## A0A6B0UTF6 – Putative microplusin, Ixodes ricinus

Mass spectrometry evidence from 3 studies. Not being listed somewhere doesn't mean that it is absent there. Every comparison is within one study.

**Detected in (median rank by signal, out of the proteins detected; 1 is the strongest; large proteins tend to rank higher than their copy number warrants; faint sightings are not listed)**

  midgut; rank 88 of 310 (2 studies, 63 to 110)
  eggs; rank 76 of 210 (1 study)

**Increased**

  arginine kinase RNAi knockdown vs GFP control RNAi — egg clutches of Ixodes ricinus females — 4.4× (n=3)